# E3 ubiquitin-protein ligase HUWE1 (huwe1) in Danio rerio

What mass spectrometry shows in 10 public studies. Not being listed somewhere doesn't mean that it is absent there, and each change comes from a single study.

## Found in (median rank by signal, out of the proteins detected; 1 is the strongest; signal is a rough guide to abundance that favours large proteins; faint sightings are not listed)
• sperm: rank 30 of 4700 (1 study)
• gastrointestinal tract: rank 300 of 1700 (1 study)
• ventricle: rank 710 of 5000 (1 study)
• atrium: rank 730 of 5300 (1 study)
• larva: rank 910 of 6000 (1 study)
• embryo: rank 990 of 4600 (2 studies, 700 to 1300)
• liver: rank 1500 of 5200 (1 study)
• PAC2 cells: rank 1800 of 6400 (1 study)
• eye: rank 1500 of 2700 (1 study)
• larval trunk: rank 2800 of 5700 (1 study)